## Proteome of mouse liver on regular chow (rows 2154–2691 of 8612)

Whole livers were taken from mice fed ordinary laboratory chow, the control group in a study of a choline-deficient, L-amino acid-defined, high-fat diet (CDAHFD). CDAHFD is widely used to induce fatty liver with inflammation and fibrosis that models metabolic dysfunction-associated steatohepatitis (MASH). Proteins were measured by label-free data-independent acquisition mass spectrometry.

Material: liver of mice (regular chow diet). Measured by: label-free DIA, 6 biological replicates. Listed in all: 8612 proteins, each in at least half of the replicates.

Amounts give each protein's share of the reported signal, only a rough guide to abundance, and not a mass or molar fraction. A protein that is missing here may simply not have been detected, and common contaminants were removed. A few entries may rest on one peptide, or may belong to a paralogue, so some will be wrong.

gene	description	abundance (ppm)
Tomm20	Mitochondrial import receptor subunit TOM20 homolog	27
Plaa	Phospholipase A-2-activating protein	27
Spta1	Spectrin alpha chain, erythrocytic 1	27
Shfl	Shiftless antiviral inhibitor of ribosomal frameshifting protein homolog	27
Dpy19l1	Protein C-mannosyl-transferase DPY19L1	27
Srsf10	Serine/arginine-rich splicing factor 10	27
Ociad2	OCIA domain-containing protein 2	27
Amfr	E3 ubiquitin-protein ligase AMFR	27
Rras	Ras-related protein R-Ras	27
Ecpas	Proteasome adapter and scaffold protein ECM29	27
Slc25a25	Mitochondrial adenyl nucleotide antiporter SLC25A25	27
Usp47	Ubiquitin carboxyl-terminal hydrolase 47	27
Tbrg4	FAST kinase domain-containing protein 4	27
Gale	UDP-glucose 4-epimerase	27
Cd36	Platelet glycoprotein 4	27
Commd3	COMM domain-containing protein 3	27
Dpm1	Dolichol-phosphate mannosyltransferase subunit 1	27
Mrps5	Small ribosomal subunit protein uS5m	27
Akr1c20	Akr1c20 protein	27
Ppp1cb	Serine/threonine-protein phosphatase PP1-beta catalytic subunit	27
Myh10	Myosin-10	27
Puf60	Poly(U)-binding-splicing factor PUF60	27
Maip1	m-AAA protease-interacting protein 1, mitochondrial	27
Gtf2i	General transcription factor II-I	27
Xpnpep1	Xaa-Pro aminopeptidase 1	27
Rdh14	Retinol dehydrogenase 14	27
Mocs2	Molybdopterin synthase catalytic subunit	26
Snrpa	U1 small nuclear ribonucleoprotein A	26
Mrps15	Small ribosomal subunit protein uS15m	26
Septin2	Septin-2	26
Ggcx	Vitamin K-dependent gamma-carboxylase	26
Pitrm1	Presequence protease, mitochondrial	26
Col18a1	Collagen alpha-1(XVIII) chain	26
Ncstn	Nicastrin	26
Csnk1a1	Casein kinase I isoform alpha	26
Map2k1	Dual specificity mitogen-activated protein kinase kinase 1	26
Ptbp3	Polypyrimidine tract-binding protein 3	26
Rabif	Guanine nucleotide exchange factor MSS4	26
Derl1	Derlin-1	26
Vps26b	Vacuolar protein sorting-associated protein 26B	26
Drg2	Developmentally-regulated GTP-binding protein 2	26
Rap1b	Ras-related protein Rap-1b	26
Selenof	Selenoprotein F	26
Cul5	Cullin-5	26
Acyp1	Acylphosphatase-1	26
Alas1	5-aminolevulinate synthase, non-specific, mitochondrial	26
Cyp39a1	24-hydroxycholesterol 7-alpha-hydroxylase	26
Eif2b4	Translation initiation factor eIF2B subunit delta	26
Abcb10	ATP-binding cassette sub-family B member 10, mitochondrial	26
Mrps9	Small ribosomal subunit protein uS9m	26
Ilf3	Interleukin enhancer-binding factor 3	26
Colgalt1	Procollagen galactosyltransferase 1	26
Cygb	Cytoglobin	26
Phf5a	PHD finger-like domain-containing protein 5A	26
Emc8	ER membrane protein complex subunit 8	26
Epb41l5	Band 4.1-like protein 5	26
Tspan9	Tetraspanin-9	26
Sf3a3	Splicing factor 3A subunit 3	26
Atxn2	Ataxin-2	26
Dcaf8	DDB1- and CUL4-associated factor 8	26
Ccdc124	Coiled-coil domain-containing protein 124	26
Ostf1	Osteoclast-stimulating factor 1	26
Snap47	Synaptosomal-associated protein 47	26
Pgm2	Phosphopentomutase	26
Snx6	Sorting nexin-6	26
Dcn	Decorin	26
Ap3d1	AP-3 complex subunit delta-1	26
Psme3	Proteasome activator complex subunit 3	26
Ranbp2	E3 SUMO-protein ligase RanBP2	26
Srr	Serine racemase	26
Gapvd1	GTPase-activating protein and VPS9 domain-containing protein 1	26
Hmgn5	High mobility group nucleosome-binding domain-containing protein 5	26
Mrpl58	Large ribosomal subunit protein mL62	26
F10	Coagulation factor X	26
Gnpda1	Glucosamine-6-phosphate deaminase 1	26
Arrb1	Beta-arrestin-1	26
Cd2ap	CD2-associated protein	26
Utrn	Utrophin	26
Kgd4	Alpha-ketoglutarate dehydrogenase component 4	26
Coa3	Cytochrome c oxidase assembly factor 3 homolog, mitochondrial	26
Mrps26	Small ribosomal subunit protein mS26	26
Mospd2	Motile sperm domain-containing protein 2	26
Prpsap2	Phosphoribosyl pyrophosphate synthase-associated protein 2	25
Serpina6	Corticosteroid-binding globulin	25
Ppp4c	Serine/threonine-protein phosphatase 4 catalytic subunit	25
Mrpl37	Large ribosomal subunit protein mL37	25
Iba57	Iron-sulfur cluster assembly factor IBA57, mitochondrial	25
Psmf1	Proteasome inhibitor PI31 subunit	25
Acss3	Acyl-CoA synthetase short-chain family member 3, mitochondrial	25
Mrps33	Small ribosomal subunit protein mS33	25
Gm4756	Predicted gene 4756	25
Mylk	Myosin light chain kinase, smooth muscle	25
Cul4a	Cullin-4A	25
Cisd3	CDGSH iron-sulfur domain-containing protein 3, mitochondrial	25
Rcc1	Regulator of chromosome condensation	25
Snrpb	Small nuclear ribonucleoprotein-associated protein B	25
Prcp	Lysosomal Pro-X carboxypeptidase	25
Helz2	3'-5' exoribonuclease HELZ2	25
Rigi	Antiviral innate immune response receptor RIG-I	25
Ccdc51	Mitochondrial potassium channel	25
Sdhaf4	Succinate dehydrogenase assembly factor 4, mitochondrial	25
U2af1	Splicing factor U2AF 35 kDa subunit	25
Clmn	Calmin	25
Cops5	COP9 signalosome complex subunit 5	25
Arhgef1	Rho guanine nucleotide exchange factor 1	25
Slc30a7	Zinc transporter 7	25
Bst2	Bone marrow stromal antigen 2	25
Cd68	Macrosialin	25
Itih4	Inter alpha-trypsin inhibitor, heavy chain 4	25
Wdr6	tRNA (34-2'-O)-methyltransferase regulator WDR6	25
Srp14	Signal recognition particle 14 kDa protein	25
Pgam5	Serine/threonine-protein phosphatase PGAM5, mitochondrial	25
Phpt1	14 kDa phosphohistidine phosphatase	25
Lsm4	U6 snRNA-associated Sm-like protein LSm4	25
Cdc42bpb	Serine/threonine-protein kinase MRCK beta	25
Gm17949	Predicted gene, 17949	25
Herc4	Probable E3 ubiquitin-protein ligase HERC4	25
Supv3l1	ATP-dependent RNA helicase SUPV3L1, mitochondrial	25
Gpld1	Phosphatidylinositol-glycan-specific phospholipase D	25
Mrpl43	Large ribosomal subunit protein mL43	25
Agk	Acylglycerol kinase, mitochondrial	25
Ube2r2	Ubiquitin-conjugating enzyme E2 R2	25
Mrpl18	Large ribosomal subunit protein uL18m	25
Tmx3	Protein disulfide-isomerase TMX3	25
Ttll12	Tubulin--tyrosine ligase-like protein 12	25
Ptgs1	Prostaglandin G/H synthase 1	25
Tpd52	Tumor protein D52	25
Gna13	Guanine nucleotide-binding protein subunit alpha-13	25
Usp15	Ubiquitin carboxyl-terminal hydrolase 15	24
G3bp2	Ras GTPase-activating protein-binding protein 2	24
Hnrnph2	Heterogeneous nuclear ribonucleoprotein H2	24
Fkbp15	FK506-binding protein 15	24
Vps36	Vacuolar protein-sorting-associated protein 36	24
Ubxn4	UBX domain-containing protein 4	24
Adprs	ADP-ribosylhydrolase ARH3	24
Sorbs1	Sorbin and SH3 domain-containing protein 1	24
Uqcr11	Cytochrome b-c1 complex subunit 10	24
Gpx3	Glutathione peroxidase 3	24
Lgmn	Legumain	24
Pcnp	PEST proteolytic signal-containing nuclear protein	24
Lrpap1	Alpha-2-macroglobulin receptor-associated protein	24
Trappc3	Trafficking protein particle complex subunit 3	24
Syap1	Synapse-associated protein 1	24
Cyfip1	Cytoplasmic FMR1-interacting protein 1	24
Nudcd2	NudC domain-containing protein 2	24
Bax	Apoptosis regulator BAX	24
Cast	Calpastatin	24
Ifih1	Interferon-induced helicase C domain-containing protein 1	24
Nub1	NEDD8 ultimate buster 1	24
Nrdc	Nardilysin	24
Pin1	Peptidyl-prolyl cis-trans isomerase NIMA-interacting 1	24
Sirt5	NAD-dependent protein deacylase sirtuin-5, mitochondrial	24
Mrpl4	Large ribosomal subunit protein uL4m	24
Arl3	ADP-ribosylation factor-like protein 3	24
Man2b2	Epididymis-specific alpha-mannosidase	24
Tars2	Threonine--tRNA ligase, mitochondrial	24
Lin7a	Protein lin-7 homolog A	24
Ube3a	Ubiquitin-protein ligase E3A	24
Odr4	Protein odr-4 homolog	24
Nmi	N-myc-interactor	24
Stx5	Syntaxin-5	24
Ado	2-aminoethanethiol dioxygenase	24
Ppp2r5c	Serine/threonine-protein phosphatase 2A 56 kDa regulatory subunit gamma isoform	24
Psmg1	Proteasome assembly chaperone 1	24
Mrps16	Small ribosomal subunit protein bS16m	24
Raly	RNA-binding protein Raly	24
Q9D9H8	Mitochondrial protein C2orf69 homolog	24
Prrc1	Protein PRRC1	24
Msrb2	Methionine-R-sulfoxide reductase B2, mitochondrial	24
Flot1	Flotillin-1	24
Ppt1	Palmitoyl-protein thioesterase 1	24
Scyl2	SCY1-like protein 2	24
Zc3h15	Zinc finger CCCH domain-containing protein 15	24
Prmt1	Protein arginine N-methyltransferase 1	24
Acin1	Apoptotic chromatin condensation inducer in the nucleus	24
Setd3	Actin-histidine N-methyltransferase	24
Hspa4l	Heat shock 70 kDa protein 4L	24
Yars2	Tyrosine--tRNA ligase, mitochondrial	24
Bpgm	Bisphosphoglycerate mutase	24
Gak	Cyclin-G-associated kinase	24
Ripk1	Receptor-interacting serine/threonine-protein kinase 1	24
Rnase4	Ribonuclease 4	24
Larp1b	La ribonucleoprotein domain family, member 1B	24
Itga9	Integrin alpha-9	24
Hnrnpul1	Heterogeneous nuclear ribonucleoprotein U-like protein 1	24
Anxa3	Annexin A3	24
Rex1bd	Required for excision 1-B domain-containing protein	24
Fcgrt	IgG receptor FcRn large subunit p51	24
Zfyve1	Zinc finger FYVE domain-containing protein 1	23
Rcc2	Protein RCC2	23
Abhd3	Phospholipase ABHD3	23
Mrpl13	Large ribosomal subunit protein uL13m	23
Enpp3	Ectonucleotide pyrophosphatase/phosphodiesterase family member 3	23
Psap	Prosaposin	23
Alg3	Dol-P-Man:Man(5)GlcNAc(2)-PP-Dol alpha-1,3-mannosyltransferase	23
Dsp	Desmoplakin	23
Btf3l4	Transcription factor BTF3 homolog 4	23
Mob4	MOB-like protein phocein	23
Ptpmt1	Phosphatidylglycerophosphatase and protein-tyrosine phosphatase 1	23
Os9	Protein OS-9	23
Slc35d1	Nucleotide sugar transporter SLC35D1	23
Ppp2r5a	Serine/threonine-protein phosphatase 2A 56 kDa regulatory subunit alpha isoform	23
Smap1	Stromal membrane-associated protein 1	23
Sirt2	NAD-dependent protein deacetylase sirtuin-2	23
Luc7l2	Putative RNA-binding protein Luc7-like 2	23
Pex11g	Peroxisomal membrane protein 11C	23
Eps15	Epidermal growth factor receptor substrate 15	23
Cyp4f15	Cytochrome P450 CYP4F15	23
Man1a2	Mannosyl-oligosaccharide 1,2-alpha-mannosidase IB	23
Srsf6	Serine/arginine-rich splicing factor 6	23
Adap2	Arf-GAP with dual PH domain-containing protein 2	23
Msrb1	Methionine-R-sulfoxide reductase B1	23
Sec62	Translocation protein SEC62	23
Surf1	Surfeit locus protein 1	23
Atxn10	Ataxin-10	23
Atp6v1e1	V-type proton ATPase subunit E 1	23
Il1rap	Interleukin-1 receptor accessory protein	23
Pex1	Peroxisomal ATPase PEX1	23
Alg2	Alpha-1,3/1,6-mannosyltransferase ALG2	23
Rbbp7	Histone-binding protein RBBP7	23
Map2k4	Dual specificity mitogen-activated protein kinase kinase 4	23
Idnk	Probable gluconokinase	23
Mrps17	Small ribosomal subunit protein uS17m	23
Itga5	Integrin alpha-5	23
Stat6	Signal transducer and transcription activator 6	23
Hpn	Serine protease hepsin	23
Mrps31	Small ribosomal subunit protein mS31	23
Lamtor3	Ragulator complex protein LAMTOR3	23
Fam3c	Protein FAM3C	23
Cmc2	COX assembly mitochondrial protein 2 homolog	23
C8b	Complement component C8 beta chain	23
Sphk2	Sphingosine kinase 2	23
Eml2	Echinoderm microtubule-associated protein-like 2	23
Shtn1	Shootin-1	23
Rpe	Ribulose-phosphate 3-epimerase	23
Akr1b10	Aldo-keto reductase family 1, member B10 (aldose reductase)	23
Mrps30	Large ribosomal subunit protein mL65	23
Trmt112	Multifunctional methyltransferase subunit TRM112-like protein	23
Grb7	Growth factor receptor-bound protein 7	23
Cenpv	Centromere protein V	23
Ssrp1	FACT complex subunit SSRP1	23
Slc25a23	Mitochondrial adenyl nucleotide antiporter SLC25A23	23
Mrpl15	Large ribosomal subunit protein uL15m	23
Sigmar1	Sigma non-opioid intracellular receptor 1	23
Aip	AH receptor-interacting protein	22
Prkcb	Protein kinase C beta type	22
Diaph1	Protein diaphanous homolog 1	22
Snx9	Sorting nexin-9	22
Ankfy1	Rabankyrin-5	22
mt-Co3	Cytochrome c oxidase subunit 3	22
Ppp6r3	Serine/threonine-protein phosphatase 6 regulatory subunit 3	22
Bnip1	Vesicle transport protein SEC20	22
Lbr	Delta(14)-sterol reductase LBR	22
Esrp2	Epithelial splicing regulatory protein 2	22
Hnrnpll	Heterogeneous nuclear ribonucleoprotein L-like	22
Mycbp	c-Myc-binding protein	22
Lrrc57	Leucine-rich repeat-containing protein 57	22
Tsg101	Tumor susceptibility gene 101 protein	22
Pigs	GPI-anchor transamidase component PIGS	22
Ptprd	Receptor-type tyrosine-protein phosphatase delta	22
F9	Coagulation factor IX	22
Vps45	Vacuolar protein sorting-associated protein 45	22
Slc25a16	Solute carrier family 25 member 16	22
Tpte	Transmembrane phosphatase with tensin homology	22
Ggct	Gamma-glutamylcyclotransferase	22
Pdcd10	Programmed cell death protein 10	22
Coro7	Coronin-7	22
Dcaf1	DDB1- and CUL4-associated factor 1	22
Gm4951	Interferon-gamma-inducible GTPase Ifgga2 protein	22
Srd5a1	3-oxo-5-alpha-steroid 4-dehydrogenase 1	22
Palmd	Palmdelphin	22
Hdac1	Histone deacetylase 1	22
Mrps25	Small ribosomal subunit protein mS25	22
Prpf4	U4/U6 small nuclear ribonucleoprotein Prp4	22
Vps28	Vacuolar protein sorting-associated protein 28 homolog	22
Trim25	E3 ubiquitin/ISG15 ligase TRIM25	22
Rdh13	Retinol dehydrogenase 13	22
Flii	Protein flightless-1 homolog	22
Lin7c	Protein lin-7 homolog C	22
Gns	N-acetylglucosamine-6-sulfatase	22
Atp6v1c1	V-type proton ATPase subunit C 1	22
Tango2	Transport and Golgi organization 2 homolog	22
Derl2	Derlin-2	22
Smc1a	Structural maintenance of chromosomes protein 1A	22
Pex11b	Peroxisomal membrane protein 11B	22
Mrpl39	Large ribosomal subunit protein mL39	22
Hgs	Hepatocyte growth factor-regulated tyrosine kinase substrate	22
Tjp2	Tight junction protein 2	22
Rfc2	Replication factor C subunit 2	22
Focad	Focadhesin	22
Mtx2	Metaxin-2	22
Timm21	Mitochondrial import inner membrane translocase subunit Tim21	22
Ap3m1	AP-3 complex subunit mu-1	22
Mrpl45	Large ribosomal subunit protein mL45	22
Itpr2	Inositol 1,4,5-trisphosphate-gated calcium channel ITPR2	22
Lifr	Leukemia inhibitory factor receptor	22
Ppp2r2a	Serine/threonine-protein phosphatase 2A 55 kDa regulatory subunit B alpha isoform	22
Cyp7a1	Cytochrome P450 7A1	22
Serpinb9	Leukocyte elastase inhibitor	22
Ndufa1	NADH dehydrogenase [ubiquinone] 1 alpha subcomplex subunit 1	22
Lyrm4	LYR motif-containing protein 4	21
Mrpl41	Large ribosomal subunit protein mL41	21
Agfg2	Arf-GAP domain and FG repeat-containing protein 2	21
Timm22	Mitochondrial import inner membrane translocase subunit Tim22	21
Itsn1	Intersectin-1	21
Dag1	Dystroglycan 1	21
Sumo1	Small ubiquitin-related modifier 1	21
Mtor	Serine/threonine-protein kinase mTOR	21
Acot4	Peroxisomal succinyl-coenzyme A thioesterase	21
Ptges2	Prostaglandin E synthase 2	21
Mrpl16	Large ribosomal subunit protein uL16m	21
Tap2	Antigen peptide transporter 2	21
U2surp	U2 snRNP-associated SURP motif-containing protein	21
Paip1	Polyadenylate-binding protein-interacting protein 1	21
Klc4	Kinesin light chain 4	21
Ythdf3	YTH domain-containing family protein 3	21
Chmp3	Charged multivesicular body protein 3	21
Tbc1d15	TBC1 domain family member 15	21
Hectd1	E3 ubiquitin-protein ligase HECTD1	21
Clec3b	Tetranectin	21
Mecp2	Methyl-CpG-binding protein 2	21
Tcea1	Transcription elongation factor A protein 1	21
Zc3hav1	Zinc finger CCCH-type antiviral protein 1	21
Cyp4a12b	Cytochrome P450 4A12B	21
Bcs1l	Mitochondrial chaperone BCS1	21
Bgn	Biglycan	21
Tcerg1	Transcription elongation regulator 1	21
Stab1	Stabilin-1	21
Slc7a2	Cationic amino acid transporter 2	21
Rars2	Probable arginine--tRNA ligase, mitochondrial	21
Tmem70	Transmembrane protein 70, mitochondrial	21
Larp4b	La-related protein 4B	21
Dhrs3	Short-chain dehydrogenase/reductase 3	21
Serpinh1	Serpin H1	21
Cd47	Leukocyte surface antigen CD47	21
Tns2	Tensin-2	21
Eml4	Echinoderm microtubule-associated protein-like 4	21
Paqr9	Membrane progesterone receptor epsilon	20
Nudt4	Diphosphoinositol polyphosphate phosphohydrolase 2	20
Rufy3	Protein RUFY3	20
Znfx1	NFX1-type zinc finger-containing protein 1	20
Stau1	Double-stranded RNA-binding protein Staufen homolog 1	20
Osbpl11	Oxysterol-binding protein-related protein 11	20
Eif2b3	Eukaryotic translation initiation factor 2B, subunit 3	20
Q8VE95	UPF0598 protein C8orf82 homolog	20
Calr4	Calreticulin	20
Naa50	N-alpha-acetyltransferase 50	20
Mtif2	Translation initiation factor IF-2, mitochondrial	20
Rtn3	Reticulon-3	20
Ykt6	Synaptobrevin homolog YKT6	20
Esyt1	Extended synaptotagmin-1	20
Sqle	Squalene monooxygenase	20
Usp39	Ubiquitin carboxyl-terminal hydrolase 39	20
Yipf5	Protein YIPF5	20
Mfn2	Mitofusin-2	20
Atp6v0a1	V-type proton ATPase 116 kDa subunit a 1	20
Mcat	Malonyl-CoA-acyl carrier protein transacylase, mitochondrial	20
Thop1	Thimet oligopeptidase	20
Atp6v0c	V-type proton ATPase 16 kDa proteolipid subunit c	20
Safb2	Scaffold attachment factor B2	20
Uba2	SUMO-activating enzyme subunit 2	20
Cirbp	Cold-inducible RNA-binding protein	20
Spart	Spartin	20
Stk38	Serine/threonine-protein kinase 38	20
Glyr1	Cytokine-like nuclear factor N-PAC	20
Tmem126a	Transmembrane protein 126A	20
Pdk2	[Pyruvate dehydrogenase (acetyl-transferring)] kinase isozyme 2, mitochondrial	20
Ermp1	Endoplasmic reticulum metallopeptidase 1	20
Tnks1bp1	182 kDa tankyrase-1-binding protein	20
Acmsd	2-amino-3-carboxymuconate-6-semialdehyde decarboxylase	20
Dek	Protein DEK	20
Fam114a1	Protein Noxp20	20
Pi4ka	Phosphatidylinositol 4-kinase alpha	20
Coq3	Ubiquinone biosynthesis O-methyltransferase, mitochondrial	20
Tial1	Nucleolysin TIAR	20
Fam210b	Protein FAM210B, mitochondrial	20
Gatd1	Glutamine amidotransferase-like class 1 domain-containing protein 1	20
Ccdc22	Coiled-coil domain-containing protein 22	20
Ece1	Endothelin-converting enzyme 1	20
Fbxo6	F-box only protein 6	20
Lars2	Probable leucine--tRNA ligase, mitochondrial	20
Inpp1	Inositol polyphosphate 1-phosphatase	20
Vac14	Protein VAC14 homolog	20
Phkg2	Phosphorylase b kinase gamma catalytic chain, liver/testis isoform	20
Tmbim6	Bax inhibitor 1	20
Lcat	Phosphatidylcholine-sterol acyltransferase	20
Akt1s1	Proline-rich AKT1 substrate 1	20
Sugct	Succinyl-CoA:glutarate CoA-transferase	20
Lgals3bp	Galectin-3-binding protein	20
Rbm3	RNA-binding protein 3	20
Mcu	Calcium uniporter protein, mitochondrial	20
Rhot2	Mitochondrial Rho GTPase 2	20
Dgat1	Diacylglycerol O-acyltransferase 1	20
Eln	Elastin	20
Sugt1	Protein SGT1 homolog	20
Flad1	FAD synthase	20
Mrps11	Small ribosomal subunit protein uS11m	20
Brox	BRO1 domain-containing protein BROX	20
Igf2r	Cation-independent mannose-6-phosphate receptor	20
Sae1	SUMO-activating enzyme subunit 1	20
Dynlt3	Dynein light chain Tctex-type 3	20
Parl	Presenilin-associated rhomboid-like protein, mitochondrial	20
Lims1	LIM and senescent cell antigen-like-containing domain protein 1	20
Rusf1	RUS family member 1	20
Nmrk1	Nicotinamide riboside kinase 1	20
Emc10	ER membrane protein complex subunit 10	20
Timmdc1	Complex I assembly factor TIMMDC1, mitochondrial	20
Zyx	Zyxin	20
Oxsr1	Serine/threonine-protein kinase OSR1	20
Cbx3	Chromobox protein homolog 3	20
Vmp1	Vacuole membrane protein 1	20
Mrps18c	Small ribosomal subunit protein bS18m	20
Snrpb2	U2 small nuclear ribonucleoprotein B''	20
Pdk1	[Pyruvate dehydrogenase (acetyl-transferring)] kinase isozyme 1, mitochondrial	20
Ubap2l	Ubiquitin-associated protein 2-like	20
Dtymk	Thymidylate kinase	20
Man2c1	Alpha-mannosidase 2C1	20
Qki	KH domain-containing RNA-binding protein QKI	19
Tapt1	Transmembrane anterior posterior transformation protein 1	19
Mpi	Mannose-6-phosphate isomerase	19
Mrpl24	Large ribosomal subunit protein uL24m	19
Tysnd1	Peroxisomal leader peptide-processing protease	19
Cab39l	Calcium-binding protein 39-like	19
Psip1	PC4 and SFRS1-interacting protein	19
Marchf5	E3 ubiquitin-protein ligase MARCHF5	19
Ppp3ca	Protein phosphatase 3 catalytic subunit alpha	19
Rab35	Ras-related protein Rab-35	19
Parn	Poly(A)-specific ribonuclease PARN	19
Afg1l	AFG1-like ATPase	19
Apol9b	Apolipoprotein L 9b	19
Zmpste24	CAAX prenyl protease 1 homolog	19
Fermt3	Fermitin family homolog 3	19
Znf706	Zinc finger protein 706	19
Fbxo3	F-box only protein 3	19
Vbp1	Prefoldin subunit 3	19
Wasl	Actin nucleation-promoting factor WASL	19
Sh3bgrl2	SH3 domain-binding glutamic acid-rich-like protein 2	19
Itsn2	Intersectin-2	19
Hcfc1	Host cell factor 1	19
Pml	Protein PML	19
Mrpl20	Large ribosomal subunit protein bL20m	19
Plcg1	1-phosphatidylinositol 4,5-bisphosphate phosphodiesterase gamma-1	19
Bdh2	Dehydrogenase/reductase SDR family member 6	19
Mtss1	Protein MTSS 1	19
Abcf3	ATP-binding cassette sub-family F member 3	19
Lzic	Protein LZIC	19
Parp1	Poly [ADP-ribose] polymerase 1	19
Cryzl1	Quinone oxidoreductase-like protein 1	19
Mocs3	Adenylyltransferase and sulfurtransferase MOCS3	19
Arhgap1	Rho GTPase-activating protein 1	19
Stat5b	Signal transducer and activator of transcription 5B	19
Pld4	5'-3' exonuclease PLD4	19
Pik3ap1	Phosphoinositide 3-kinase adapter protein 1	19
Gbf1	Golgi-specific brefeldin A-resistance guanine nucleotide exchange factor 1	19
Ube2b	Ubiquitin-conjugating enzyme E2 B	19
Nt5c3a	Cytosolic 5'-nucleotidase 3A	19
Myef2	Myelin expression factor 2	19
Mtus1	Microtubule-associated tumor suppressor 1 homolog	19
Sntb2	Beta-2-syntrophin	19
Denr	Density-regulated protein	19
Ogt	UDP-N-acetylglucosamine--peptide N-acetylglucosaminyltransferase 110 kDa subunit	19
Zbtb20	Zinc finger and BTB domain-containing protein 20	19
Abhd16a	Phosphatidylserine lipase ABHD16A	19
Hnrnpdl	Heterogeneous nuclear ribonucleoprotein D-like	19
Bccip	BRCA2 and CDKN1A-interacting protein	19
Vps13c	Intermembrane lipid transfer protein VPS13C	19
Son	Protein SON	19
Gorasp2	Golgi reassembly-stacking protein 2	19
Uba7	Ubiquitin-like modifier-activating enzyme 7	19
Uros	Uroporphyrinogen-III synthase	19
Rufy1	RUN and FYVE domain-containing protein 1	19
Mrpl19	Large ribosomal subunit protein bL19m	19
Kpna6	Importin subunit alpha-7	19
Rps29	Small ribosomal subunit protein uS14	19
Commd10	COMM domain-containing protein 10	19
Glrx	Glutaredoxin-1	19
Snrnp40	U5 small nuclear ribonucleoprotein 40 kDa protein	19
Cox7c	Cytochrome c oxidase subunit 7C, mitochondrial	19
C4bpa	C4b-binding protein	19
Slc25a17	Peroxisomal membrane protein PMP34	19
Sec16a	Protein transport protein Sec16A	19
Gmpr2	GMP reductase 2	19
Fmo2	Dimethylaniline monooxygenase [N-oxide-forming] 2	19
Ppih	Peptidyl-prolyl cis-trans isomerase H	19
Nup98	Nuclear pore complex protein Nup98-Nup96	19
Fubp3	Far upstream element (FUSE) binding protein 3	19
Gadd45gip1	Large ribosomal subunit protein mL64	19
Myo3b	Myosin-IIIb	19
Huwe1	E3 ubiquitin-protein ligase HUWE1	19
Jak1	Tyrosine-protein kinase JAK1	19
Slc17a2	Sodium-dependent phosphate transport protein 3	19
Gopc	Golgi-associated PDZ and coiled-coil motif-containing protein	19
Drap1	Dr1-associated corepressor	19
Cask	Peripheral plasma membrane protein CASK	19
Ube2z	Ubiquitin-conjugating enzyme E2 Z	19
Errfi1	ERBB receptor feedback inhibitor 1	19
Slmap	Sarcolemmal membrane-associated protein	18
Cpn2	Carboxypeptidase N subunit 2	18
Cyp20a1	Cytochrome P450 20A1	18
Stxbp3	Syntaxin-binding protein 3	18
Sirt3	NAD-dependent protein deacetylase sirtuin-3	18
Sec24b	Sec24 related gene family, member B (S. cerevisiae)	18
Iqgap1	Ras GTPase-activating-like protein IQGAP1	18
Pnn	Pinin	18
Sart3	Spliceosome associated factor 3, U4/U6 recycling protein	18
Nup93	Nuclear pore complex protein Nup93	18
Ddx42	ATP-dependent RNA helicase DDX42	18
Orm1	Alpha-1-acid glycoprotein 1	18
Txndc17	Thioredoxin domain-containing protein 17	18
Myorg	Myogenesis-regulating glycosidase	18
Sppl2a	Signal peptide peptidase-like 2A	18
Akt2	RAC-beta serine/threonine-protein kinase	18
Rab1b	Ras-related protein Rab-1B	18
Mrpl1	Large ribosomal subunit protein uL1m	18
Mrpl44	Large ribosomal subunit protein mL44	18
Uba5	Ubiquitin-like modifier-activating enzyme 5	18
Csnk2a2	Casein kinase II subunit alpha'	18
Reep3	Receptor expression-enhancing protein 3	18
Wipi2	WD repeat domain phosphoinositide-interacting protein 2	18
Cmpk2	UMP-CMP kinase 2, mitochondrial	18
Abcc3	ATP-binding cassette sub-family C member 3	18
Add3	Gamma-adducin	18
Golgb1	Golgi autoantigen, golgin subfamily b, macrogolgin 1	18
Rsl1d1	Ribosomal L1 domain-containing protein 1	18
Ampd2	AMP deaminase 2	18
Erh	Enhancer of rudimentary homolog	18
Casp7	Caspase-7	18
FRRS1	Ferric-chelate reductase 1	18
Tom1	Target of Myb1 membrane trafficking protein	18
Stab2	Stabilin-2	18
Mrpl17	Large ribosomal subunit protein bL17m	18
Nemf	Ribosome quality control complex subunit NEMF	18
Xrcc5	X-ray repair cross-complementing protein 5	18
Hexa	Beta-hexosaminidase subunit alpha	18
Appl1	DCC-interacting protein 13-alpha	18
Hspa13	Heat shock 70 kDa protein 13	18
Flot2	Flotillin-2	18
Parp3	Protein mono-ADP-ribosyltransferase PARP3	18